## Protein composition of human postmortem entorhinal cortex from control brains (1 to 321 of 4815)

Entorhinal cortex was microdissected from postmortem brains of people without Alzheimer's disease and analysed as whole-tissue lysate by label-free mass spectrometry. The region is among the first cortical areas hit by neurofibrillary tangles in Alzheimer's disease, and these samples served as controls for limbic-stage (Braak III–IV) cases.

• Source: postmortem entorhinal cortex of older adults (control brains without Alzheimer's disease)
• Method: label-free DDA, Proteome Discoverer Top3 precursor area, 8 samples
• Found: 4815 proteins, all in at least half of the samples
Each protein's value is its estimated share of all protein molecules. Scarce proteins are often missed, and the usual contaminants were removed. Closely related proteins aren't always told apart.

| rank | symbol | protein name | amount (%) |
| --- | --- | --- | --- |
| 1 | CNP | 2',3'-cyclic-nucleotide 3'-phosphodiesterase | 3.1 |
| 2 | ACTG1 | Actin, cytoplasmic 2 | 2.6 |
| 3 | TUBA1A | Tubulin alpha-1A chain | 2.1 |
| 4 | ATP5F1A | ATP synthase F(1) complex subunit alpha, mitochondrial | 1.6 |
| 5 | CKB | Creatine kinase B-type | 1.5 |
| 6 | NEFL | Neurofilament light polypeptide | 1.3 |
| 7 | ATP5F1B | ATP synthase F(1) complex subunit beta, mitochondrial | 1.3 |
| 8 | DPYSL2 | Dihydropyrimidinase-related protein 2 | 1.2 |
| 9 | CLTC | Clathrin heavy chain 1 | 1.2 |
| 10 | GNAO1 | Guanine nucleotide-binding protein G(o) subunit alpha | 1 |
| 11 | NEFM | Neurofilament medium polypeptide | 0.95 |
| 12 | HSPA8 | Heat shock cognate 71 kDa protein | 0.88 |
| 13 | STXBP1 | Syntaxin-binding protein 1 | 0.85 |
| 14 | ALDOA | Fructose-bisphosphate aldolase A | 0.83 |
| 15 | GAPDH | Glyceraldehyde-3-phosphate dehydrogenase | 0.79 |
| 16 | PEBP1 | Phosphatidylethanolamine-binding protein 1 | 0.71 |
| 17 | TPPP | Tubulin polymerization-promoting protein | 0.69 |
| 18 | HK1 | Hexokinase-1 | 0.68 |
| 19 | INA | Alpha-internexin | 0.67 |
| 20 | SYN1 | Synapsin-1 | 0.65 |
| 21 | ATP1A3 | Sodium/potassium-transporting ATPase subunit alpha-3 | 0.62 |
| 22 | DYNC1H1 | Cytoplasmic dynein 1 heavy chain 1 | 0.61 |
| 23 | TUBA4A | Tubulin alpha-4A chain | 0.61 |
| 24 | ENO2 | Gamma-enolase | 0.53 |
| 25 | PGAM1 | Phosphoglycerate mutase 1 | 0.53 |
| 26 | ALDOC | Fructose-bisphosphate aldolase C | 0.52 |
| 27 | YWHAZ | 14-3-3 protein zeta/delta | 0.51 |
| 28 | CKMT1A | Creatine kinase U-type, mitochondrial | 0.51 |
| 29 | GNB1 | Guanine nucleotide-binding protein G(I)/G(S)/G(T) subunit beta-1 | 0.5 |
| 30 | HSP90AA1 | Heat shock protein HSP 90-alpha | 0.49 |
| 31 | ENO1 | Alpha-enolase | 0.48 |
| 32 | PPP1R9B | Neurabin-2 | 0.47 |
| 33 | H4C1 | Histone H4 | 0.46 |
| 34 | GOT2 | Aspartate aminotransferase, mitochondrial | 0.44 |
| 35 | TNR | Tenascin-R | 0.43 |
| 36 | CALM3 | Calmodulin-3 | 0.42 |
| 37 | YWHAE | 14-3-3 protein epsilon | 0.42 |
| 38 | PRDX2 | Peroxiredoxin-2 | 0.42 |
| 39 | PPIA | Peptidyl-prolyl cis-trans isomerase A | 0.41 |
| 40 | UCHL1 | Ubiquitin carboxyl-terminal hydrolase isozyme L1 | 0.4 |
| 41 | CNTN1 | Contactin-1 | 0.39 |
| 42 | YWHAG | 14-3-3 protein gamma | 0.39 |
| 43 | GDI1 | Rab GDP dissociation inhibitor alpha | 0.39 |
| 44 | ATP6V1B2 | V-type proton ATPase subunit B, brain isoform | 0.38 |
| 45 | ACO2 | Aconitate hydratase, mitochondrial | 0.38 |
| 46 | ATP1A2 | Sodium/potassium-transporting ATPase subunit alpha-2 | 0.37 |
| 47 | CAMK2A | Calcium/calmodulin-dependent protein kinase type II subunit alpha | 0.37 |
| 48 | GLUD1 | Glutamate dehydrogenase 1, mitochondrial | 0.35 |
| 49 | ATP1B1 | Sodium/potassium-transporting ATPase subunit beta-1 | 0.34 |
| 50 | CLDN11 | Claudin-11 | 0.32 |
| 51 | CRYAB | Alpha-crystallin B chain | 0.32 |
| 52 | GOT1 | Aspartate aminotransferase, cytoplasmic | 0.32 |
| 53 | VIM | Vimentin | 0.31 |
| 54 | SOD1 | Superoxide dismutase [Cu-Zn] | 0.31 |
| 55 | GFAP | Glial fibrillary acidic protein | 0.3 |
| 56 | TUBB2A | Tubulin beta-2A chain | 0.3 |
| 57 | GPI | Glucose-6-phosphate isomerase | 0.29 |
| 58 | PFKP | ATP-dependent 6-phosphofructokinase, platelet type | 0.29 |
| 59 | YWHAQ | 14-3-3 protein theta | 0.29 |
| 60 | STX1B | Syntaxin-1B | 0.29 |
| 61 | NSF | Vesicle-fusing ATPase | 0.28 |
| 62 | PLP1 | Myelin proteolipid protein | 0.28 |
| 63 | TUBB4A | Tubulin beta-4A chain | 0.28 |
| 64 | ATP6V1A | V-type proton ATPase catalytic subunit A | 0.28 |
| 65 | NRGN | Neurogranin | 0.27 |
| 66 | UQCRC1 | Cytochrome b-c1 complex subunit 1, mitochondrial | 0.27 |
| 67 | IGSF8 | Immunoglobulin superfamily member 8 | 0.27 |
| 68 | MAP2 | Microtubule-associated protein 2 | 0.26 |
| 69 | NCAM1 | Neural cell adhesion molecule 1 | 0.26 |
| 70 | GLUL | Glutamine synthetase | 0.25 |
| 71 | SYP | Synaptophysin | 0.25 |
| 72 | VCP | Transitional endoplasmic reticulum ATPase | 0.24 |
| 73 | MAP1A | Microtubule-associated protein 1A | 0.24 |
| 74 | BCAN | Brevican core protein | 0.24 |
| 75 | STX1A | Syntaxin-1A | 0.23 |
| 76 | ANXA6 | Annexin A6 | 0.23 |
| 77 | VCAN | Versican core protein | 0.23 |
| 78 | TUBB3 | Tubulin beta-3 chain | 0.23 |
| 79 | ATP6V1E1 | V-type proton ATPase subunit E 1 | 0.22 |
| 80 | SLC1A3 | Excitatory amino acid transporter 1 | 0.22 |
| 81 | NME2 | Nucleoside diphosphate kinase B | 0.22 |
| 82 | SLC1A2 | Excitatory amino acid transporter 2 | 0.22 |
| 83 | AHCYL1 | S-adenosylhomocysteine hydrolase-like protein 1 | 0.21 |
| 84 | MT-CO2 | Cytochrome c oxidase subunit 2 | 0.21 |
| 85 | SPTBN2 | Spectrin beta chain, non-erythrocytic 2 | 0.2 |
| 86 | TKT | Transketolase | 0.2 |
| 87 | MDH1 | Malate dehydrogenase, cytoplasmic | 0.2 |
| 88 | SMPD3 | Sphingomyelin phosphodiesterase 3 | 0.2 |
| 89 | PGK1 | Phosphoglycerate kinase 1 | 0.2 |
| 90 | SYN2 | Synapsin-2 | 0.2 |
| 91 | PRDX6 | Peroxiredoxin-6 | 0.19 |
| 92 | PALM | Paralemmin-1 | 0.19 |
| 93 | TUBB | Tubulin beta chain | 0.19 |
| 94 | MAP1B | Microtubule-associated protein 1B | 0.19 |
| 95 | FSCN1 | Fascin | 0.18 |
| 96 | HSPD1 | 60 kDa heat shock protein, mitochondrial | 0.18 |
| 97 | ARGLU1 | Arginine and glutamate-rich protein 1 | 0.18 |
| 98 | SV2A | Synaptic vesicle glycoprotein 2A | 0.18 |
| 99 | SLC25A6 | ADP/ATP translocase 3 | 0.18 |
| 100 | HSPA1B | Heat shock 70 kDa protein 1B | 0.18 |
| 101 | PYGB | Glycogen phosphorylase, brain form | 0.18 |
| 102 | NDUFS1 | NADH-ubiquinone oxidoreductase 75 kDa subunit, mitochondrial | 0.17 |
| 103 | ATP5IF1 | ATPase inhibitor, mitochondrial | 0.17 |
| 104 | HSPA9 | Stress-70 protein, mitochondrial | 0.17 |
| 105 | NEFH | Neurofilament heavy polypeptide | 0.17 |
| 106 | BSN | Protein bassoon | 0.16 |
| 107 | CNTNAP1 | Contactin-associated protein 1 | 0.16 |
| 108 | MYO5A | Unconventional myosin-Va | 0.16 |
| 109 | SH3GL2 | Endophilin-A1 | 0.16 |
| 110 | UBA1 | Ubiquitin-like modifier-activating enzyme 1 | 0.16 |
| 111 | SDHA | Succinate dehydrogenase [ubiquinone] flavoprotein subunit, mitochondrial | 0.16 |
| 112 | PFKM | ATP-dependent 6-phosphofructokinase, muscle type | 0.15 |
| 113 | SLC25A4 | ADP/ATP translocase 1 | 0.15 |
| 114 | PDHA1 | Pyruvate dehydrogenase E1 component subunit alpha, somatic form, mitochondrial | 0.15 |
| 115 | PHB2 | Prohibitin-2 | 0.15 |
| 116 | MDH2 | Malate dehydrogenase, mitochondrial | 0.15 |
| 117 | AQP4 | Aquaporin-4 | 0.15 |
| 118 | ADD1 | Alpha-adducin | 0.15 |
| 119 | NCDN | Neurochondrin | 0.15 |
| 120 | ARHGDIA | Rho GDP-dissociation inhibitor 1 | 0.15 |
| 121 | GSN | Gelsolin | 0.14 |
| 122 | TPM3 | Tropomyosin alpha-3 chain | 0.14 |
| 123 | CLTA | Clathrin light chain A | 0.14 |
| 124 | NCAN | Neurocan core protein | 0.14 |
| 125 | TUBAL3 | Tubulin alpha chain-like 3 | 0.14 |
| 126 | OXCT1 | Succinyl-CoA:3-ketoacid coenzyme A transferase 1, mitochondrial | 0.13 |
| 127 | HAPLN2 | Hyaluronan and proteoglycan link protein 2 | 0.13 |
| 128 | CS | Citrate synthase, mitochondrial | 0.13 |
| 129 | EPB41L3 | Band 4.1-like protein 3 | 0.13 |
| 130 | IDH2 | Isocitrate dehydrogenase [NADP], mitochondrial | 0.13 |
| 131 | APOE | Apolipoprotein E | 0.13 |
| 132 | AP2A1 | AP-2 complex subunit alpha-1 | 0.13 |
| 133 | STMN1 | Stathmin | 0.13 |
| 134 | SEPTIN5 | Septin-5 | 0.13 |
| 135 | OPA1 | Dynamin-like GTPase OPA1, mitochondrial | 0.12 |
| 136 | ATP2B4 | Plasma membrane calcium-transporting ATPase 4 | 0.12 |
| 137 | MAP6 | Microtubule-associated protein 6 | 0.12 |
| 138 | TUBB4B | Tubulin beta-4B chain | 0.12 |
| 139 | ATP2A2 | Sarcoplasmic/endoplasmic reticulum calcium ATPase 2 | 0.12 |
| 140 | PURA | Transcriptional activator protein Pur-alpha | 0.12 |
| 141 | NPEPPS | Puromycin-sensitive aminopeptidase | 0.12 |
| 142 | SLC25A5 | ADP/ATP translocase 2 | 0.12 |
| 143 | SPTBN1 | Spectrin beta chain, non-erythrocytic 1 | 0.12 |
| 144 | HSP90AB1 | Heat shock protein HSP 90-beta | 0.12 |
| 145 | GNB2 | Guanine nucleotide-binding protein G(I)/G(S)/G(T) subunit beta-2 | 0.12 |
| 146 | PACSIN1 | Protein kinase C and casein kinase substrate in neurons protein 1 | 0.12 |
| 147 | PHB1 | Prohibitin 1 | 0.12 |
| 148 | ACOT7 | Cytosolic acyl coenzyme A thioester hydrolase | 0.12 |
| 149 | IMMT | MICOS complex subunit MIC60 | 0.11 |
| 150 | GPM6A | Neuronal membrane glycoprotein M6-a | 0.11 |
| 151 | FTH1 | Ferritin heavy chain | 0.11 |
| 152 | PCMT1 | Protein-L-isoaspartate(D-aspartate) O-methyltransferase | 0.11 |
| 153 | MYH9 | Myosin-9 | 0.11 |
| 154 | ADD2 | Beta-adducin | 0.11 |
| 155 | HSPA2 | Heat shock-related 70 kDa protein 2 | 0.11 |
| 156 | SEPTIN7 | Septin-7 | 0.11 |
| 157 | AP2M1 | AP-2 complex subunit mu | 0.11 |
| 158 | PPP3CA | Protein phosphatase 3 catalytic subunit alpha | 0.11 |
| 159 | SNAP91 | Clathrin coat assembly protein AP180 | 0.11 |
| 160 | SEPTIN2 | Septin-2 | 0.11 |
| 161 | NDUFV1 | NADH dehydrogenase [ubiquinone] flavoprotein 1, mitochondrial | 0.1 |
| 162 | ARF3 | ADP-ribosylation factor 3 | 0.1 |
| 163 | ALDH5A1 | Succinate-semialdehyde dehydrogenase, mitochondrial | 0.1 |
| 164 | SLC25A12 | Electrogenic aspartate/glutamate antiporter SLC25A12, mitochondrial | 0.1 |
| 165 | ALDH7A1 | Alpha-aminoadipic semialdehyde dehydrogenase | 0.1 |
| 166 | FTL | Ferritin light chain | 0.1 |
| 167 | ABAT | 4-aminobutyrate aminotransferase, mitochondrial | 0.099 |
| 168 | LSAMP | Limbic system-associated membrane protein | 0.099 |
| 169 | MAPK1 | Mitogen-activated protein kinase 1 | 0.098 |
| 170 | SYNGR3 | Synaptogyrin-3 | 0.097 |
| 171 | DDAH1 | N(G),N(G)-dimethylarginine dimethylaminohydrolase 1 | 0.096 |
| 172 | KBTBD11 | Kelch repeat and BTB domain-containing protein 11 | 0.095 |
| 173 | UQCRC2 | Cytochrome b-c1 complex subunit 2, mitochondrial | 0.093 |
| 174 | PRKCG | Protein kinase C gamma type | 0.093 |
| 175 | ALDH2 | Aldehyde dehydrogenase, mitochondrial | 0.092 |
| 176 | TAGLN3 | Transgelin-3 | 0.092 |
| 177 | CLTB | Clathrin light chain B | 0.092 |
| 178 | TBCD | Tubulin-specific chaperone D | 0.09 |
| 179 | SEPTIN9 | Septin-9 | 0.09 |
| 180 | MGST3 | Glutathione S-transferase 3, mitochondrial | 0.09 |
| 181 | SLC25A11 | Mitochondrial 2-oxoglutarate/malate carrier protein | 0.089 |
| 182 | DPYSL5 | Dihydropyrimidinase-related protein 5 | 0.089 |
| 183 | FASN | Fatty acid synthase | 0.088 |
| 184 | ACTR2 | Actin-related protein 2 | 0.088 |
| 185 | PARK7 | Parkinson disease protein 7 | 0.088 |
| 186 | HSPA5 | Endoplasmic reticulum chaperone BiP | 0.088 |
| 187 | MIF | Macrophage migration inhibitory factor | 0.087 |
| 188 | CCT3 | T-complex protein 1 subunit gamma | 0.087 |
| 189 | CYC1 | Cytochrome c1, heme protein, mitochondrial | 0.087 |
| 190 | GDA | Guanine deaminase | 0.086 |
| 191 | SFXN1 | Sideroflexin-1 | 0.086 |
| 192 | NCKAP1 | Nck-associated protein 1 | 0.086 |
| 193 | CBR1 | Carbonyl reductase [NADPH] 1 | 0.085 |
| 194 | HNRNPA2B1 | Heterogeneous nuclear ribonucleoproteins A2/B1 | 0.085 |
| 195 | TF | Serotransferrin | 0.085 |
| 196 | CORO1A | Coronin-1A | 0.085 |
| 197 | PDIA3 | Protein disulfide-isomerase A3 | 0.085 |
| 198 | NDUFS3 | NADH dehydrogenase [ubiquinone] iron-sulfur protein 3, mitochondrial | 0.085 |
| 199 | CRYM | Ketimine reductase mu-crystallin | 0.084 |
| 200 | MAOB | Amine oxidase [flavin-containing] B | 0.084 |
| 201 | STIP1 | Stress-induced-phosphoprotein 1 | 0.084 |
| 202 | HSPH1 | Heat shock protein 105 kDa | 0.083 |
| 203 | ATP6V1D | V-type proton ATPase subunit D | 0.083 |
| 204 | RPS4X | Small ribosomal subunit protein eS4, X isoform | 0.083 |
| 205 | SRI | Sorcin | 0.083 |
| 206 | PRDX3 | Thioredoxin-dependent peroxide reductase, mitochondrial | 0.083 |
| 207 | COX5A | Cytochrome c oxidase subunit 5A, mitochondrial | 0.083 |
| 208 | GDI2 | Rab GDP dissociation inhibitor beta | 0.083 |
| 209 | ATP6V1C1 | V-type proton ATPase subunit C 1 | 0.082 |
| 210 | CRMP1 | Dihydropyrimidinase-related protein 1 | 0.082 |
| 211 | TCP1 | T-complex protein 1 subunit alpha | 0.081 |
| 212 | CYFIP2 | Cytoplasmic FMR1-interacting protein 2 | 0.081 |
| 213 | COX6C | Cytochrome c oxidase subunit 6C | 0.081 |
| 214 | HINT1 | Adenosine 5'-monophosphoramidase HINT1 | 0.081 |
| 215 | FLOT2 | Flotillin-2 | 0.081 |
| 216 | PYGM | Glycogen phosphorylase, muscle form | 0.08 |
| 217 | DLG4 | Disks large homolog 4 | 0.079 |
| 218 | SIRT2 | NAD-dependent protein deacetylase sirtuin-2 | 0.079 |
| 219 | CCT4 | T-complex protein 1 subunit delta | 0.079 |
| 220 | HSPE1 | 10 kDa heat shock protein, mitochondrial | 0.079 |
| 221 | ATP2B1 | Plasma membrane calcium-transporting ATPase 1 | 0.079 |
| 222 | CADM3 | Cell adhesion molecule 3 | 0.079 |
| 223 | GPD2 | Glycerol-3-phosphate dehydrogenase, mitochondrial | 0.078 |
| 224 | FGB | Fibrinogen beta chain | 0.078 |
| 225 | AK5 | Adenylate kinase isoenzyme 5 | 0.077 |
| 226 | LANCL1 | Glutathione S-transferase LANCL1 | 0.077 |
| 227 | SLC25A3 | Solute carrier family 25 member 3 | 0.077 |
| 228 | WDR77 | Methylosome protein WDR77 | 0.076 |
| 229 | LMNB2 | Lamin-B2 | 0.075 |
| 230 | OTUB1 | Ubiquitin thioesterase OTUB1 | 0.075 |
| 231 | AARS1 | Alanine--tRNA ligase, cytoplasmic | 0.075 |
| 232 | SCRN1 | Secernin-1 | 0.075 |
| 233 | SIRPA | Tyrosine-protein phosphatase non-receptor type substrate 1 | 0.074 |
| 234 | RALA | Ras-related protein Ral-A | 0.073 |
| 235 | CHCHD3 | MICOS complex subunit MIC19 | 0.073 |
| 236 | HSPA12A | Heat shock 70 kDa protein 12A | 0.072 |
| 237 | PPP2R1A | Serine/threonine-protein phosphatase 2A 65 kDa regulatory subunit A alpha isoform | 0.072 |
| 238 | DMXL2 | DmX-like protein 2 | 0.072 |
| 239 | ANXA5 | Annexin A5 | 0.072 |
| 240 | DLST | Dihydrolipoyllysine-residue succinyltransferase component of 2-oxoglutarate dehydrogenase complex, mitochondrial | 0.072 |
| 241 | MSN | Moesin | 0.071 |
| 242 | TUFM | Elongation factor Tu, mitochondrial | 0.071 |
| 243 | PCSK1N | ProSAAS | 0.071 |
| 244 | ANK2 | Ankyrin-2 | 0.071 |
| 245 | SLC17A7 | Vesicular glutamate transporter 1 | 0.071 |
| 246 | UBE2N | Ubiquitin-conjugating enzyme E2 N | 0.071 |
| 247 | SPTAN1 | Spectrin alpha chain, non-erythrocytic 1 | 0.071 |
| 248 | ATP1B2 | Sodium/potassium-transporting ATPase subunit beta-2 | 0.07 |
| 249 | CAND1 | Cullin-associated NEDD8-dissociated protein 1 | 0.07 |
| 250 | HUWE1 | E3 ubiquitin-protein ligase HUWE1 | 0.07 |
| 251 | AP2S1 | AP-2 complex subunit sigma | 0.07 |
| 252 | L1CAM | Neural cell adhesion molecule L1 | 0.07 |
| 253 | DBN1 | Drebrin | 0.068 |
| 254 | NPTX1 | Neuronal pentraxin-1 | 0.068 |
| 255 | UQCRH | Cytochrome b-c1 complex subunit 6, mitochondrial | 0.068 |
| 256 | PHGDH | D-3-phosphoglycerate dehydrogenase | 0.068 |
| 257 | ATP5PO | ATP synthase peripheral stalk subunit OSCP, mitochondrial | 0.068 |
| 258 | ACTN4 | Alpha-actinin-4 | 0.067 |
| 259 | SLC25A22 | Mitochondrial glutamate carrier 1 | 0.066 |
| 260 | USP5 | Ubiquitin carboxyl-terminal hydrolase 5 | 0.065 |
| 261 | SLC12A5 | Solute carrier family 12 member 5 | 0.065 |
| 262 | DLD | Dihydrolipoyl dehydrogenase, mitochondrial | 0.065 |
| 263 | ATP6V1H | V-type proton ATPase subunit H | 0.065 |
| 264 | PDXK | Pyridoxal kinase | 0.064 |
| 265 | CCT2 | T-complex protein 1 subunit beta | 0.064 |
| 266 | GNAI1 | Guanine nucleotide-binding protein G(i) subunit alpha-1 | 0.063 |
| 267 | RNH1 | Ribonuclease inhibitor | 0.063 |
| 268 | PRRT2 | Proline-rich transmembrane protein 2 | 0.062 |
| 269 | SLC3A2 | Amino acid transporter heavy chain SLC3A2 | 0.062 |
| 270 | AK1 | Adenylate kinase isoenzyme 1 | 0.062 |
| 271 | NIPSNAP2 | Protein NipSnap homolog 2 | 0.062 |
| 272 | PFKL | ATP-dependent 6-phosphofructokinase, liver type | 0.062 |
| 273 | IDH3A | Isocitrate dehydrogenase [NAD] subunit alpha, mitochondrial | 0.062 |
| 274 | ALDH6A1 | Methylmalonate-semialdehyde/malonate-semialdehyde dehydrogenase [acylating], mitochondrial | 0.061 |
| 275 | VPS35 | Vacuolar protein sorting-associated protein 35 | 0.061 |
| 276 | PSAT1 | Phosphoserine aminotransferase | 0.061 |
| 277 | TPI1 | Triosephosphate isomerase | 0.061 |
| 278 | HADHB | Trifunctional enzyme subunit beta, mitochondrial | 0.06 |
| 279 | ATP6V0D1 | V-type proton ATPase subunit d 1 | 0.06 |
| 280 | IDH3G | Isocitrate dehydrogenase [NAD] subunit gamma, mitochondrial | 0.06 |
| 281 | CAPN1 | Calpain-1 catalytic subunit | 0.06 |
| 282 | CACNA2D1 | Voltage-dependent calcium channel subunit alpha-2/delta-1 | 0.06 |
| 283 | LGALS1 | Galectin-1 | 0.059 |
| 284 | FARSB | Phenylalanine--tRNA ligase beta subunit | 0.059 |
| 285 | SYNGAP1 | Ras/Rap GTPase-activating protein SynGAP | 0.059 |
| 286 | ALDH9A1 | 4-trimethylaminobutyraldehyde dehydrogenase | 0.058 |
| 287 | PHF24 | PHD finger protein 24 | 0.058 |
| 288 | ETFB | Electron transfer flavoprotein subunit beta | 0.058 |
| 289 | NHERF1 | Na(+)/H(+) exchange regulatory cofactor NHE-RF1 | 0.058 |
| 290 | UQCRFS1 | Cytochrome b-c1 complex subunit Rieske, mitochondrial | 0.058 |
| 291 | HSPA4 | Heat shock 70 kDa protein 4 | 0.058 |
| 292 | NRCAM | Neuronal cell adhesion molecule | 0.058 |
| 293 | RPH3A | Rabphilin-3A | 0.058 |
| 294 | CLU | Clusterin | 0.058 |
| 295 | PPP2CB | Serine/threonine-protein phosphatase 2A catalytic subunit beta isoform | 0.057 |
| 296 | CAP2 | Adenylyl cyclase-associated protein 2 | 0.057 |
| 297 | RAB10 | Ras-related protein Rab-10 | 0.057 |
| 298 | HADHA | Trifunctional enzyme subunit alpha, mitochondrial | 0.057 |
| 299 | TMOD2 | Tropomodulin-2 | 0.057 |
| 300 | CTNNB1 | Catenin beta-1 | 0.057 |
| 301 | ADD3 | Gamma-adducin | 0.057 |
| 302 | NDUFS2 | NADH dehydrogenase [ubiquinone] iron-sulfur protein 2, mitochondrial | 0.056 |
| 303 | RHOB | Rho-related GTP-binding protein RhoB | 0.056 |
| 304 | SLC8A2 | Sodium/calcium exchanger 2 | 0.055 |
| 305 | EEF2 | Elongation factor 2 | 0.055 |
| 306 | NDUFA12 | NADH dehydrogenase [ubiquinone] 1 alpha subcomplex subunit 12 | 0.055 |
| 307 | FLOT1 | Flotillin-1 | 0.055 |
| 308 | NEGR1 | Neuronal growth regulator 1 | 0.055 |
| 309 | PDXP | Chronophin | 0.055 |
| 310 | NDUFA9 | NADH dehydrogenase [ubiquinone] 1 alpha subcomplex subunit 9, mitochondrial | 0.055 |
| 311 | HNRNPU | Heterogeneous nuclear ribonucleoprotein U | 0.055 |
| 312 | RAN | GTP-binding nuclear protein Ran | 0.055 |
| 313 | CCT6A | T-complex protein 1 subunit zeta | 0.055 |
| 314 | OPCML | Opioid-binding protein/cell adhesion molecule | 0.055 |
| 315 | EFHD2 | EF-hand domain-containing protein D2 | 0.055 |
| 316 | H2BC17 | Histone H2B type 1-O | 0.055 |
| 317 | ATP8A1 | Phospholipid-transporting ATPase IA | 0.055 |
| 318 | PTPRZ1 | Receptor-type tyrosine-protein phosphatase zeta | 0.054 |
| 319 | HSP90B1 | Endoplasmin | 0.054 |
| 320 | RPS6KA2 | Ribosomal protein S6 kinase alpha-2 | 0.054 |
| 321 | MATR3 | Matrin-3 | 0.054 |

The myelin enzyme CNP ranks highest, reflecting myelinated fibres in the dissected tissue, alongside neurofilament chains (NEFL, NEFM, INA) and synaptic proteins such as STXBP1 and SYN1.